**CPN1 Carboxypeptidase N catalytic chain, Bos taurus [Q2KJ83]**

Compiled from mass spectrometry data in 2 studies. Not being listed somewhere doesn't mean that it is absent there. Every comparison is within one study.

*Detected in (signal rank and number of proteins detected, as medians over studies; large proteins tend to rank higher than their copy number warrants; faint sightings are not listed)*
  blood serum  #87 of 400 (1 study)

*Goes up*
  heat inactivation after EV depletion vs no heat inactivation — small extracellular vesicles isolated by ultracentrifugation from foetal bovine serum — 5.4-fold (n=3)
  heat inactivation after EV depletion vs heat inactivation before EV depletion — small extracellular vesicles isolated by ultracentrifugation from foetal bovine serum — 4.3-fold (n=3)